# UBE1, Testicular secretory protein Li 63 in Homo sapiens [A0A024R1A3]

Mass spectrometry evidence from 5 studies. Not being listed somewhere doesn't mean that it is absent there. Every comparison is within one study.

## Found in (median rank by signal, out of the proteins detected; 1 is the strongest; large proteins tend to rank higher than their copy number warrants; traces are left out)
T2 cells; rank 68 of 4700 (1 study)
craniopharyngioma; rank 350 of 5300 (1 study)

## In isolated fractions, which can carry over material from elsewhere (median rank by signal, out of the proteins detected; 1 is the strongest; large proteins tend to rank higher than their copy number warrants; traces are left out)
RPE-1 cells, culture medium; rank 110 of 410 (1 study)
Man-13 embryonic stem cells, culture medium; rank 350 of 2300 (1 study)

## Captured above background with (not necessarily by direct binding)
streptavidin pull-downs of cell-surface proximity-labelled human MEL562 melanoma cells | TLR7 probe vs IgG control | 8.7x (n=3)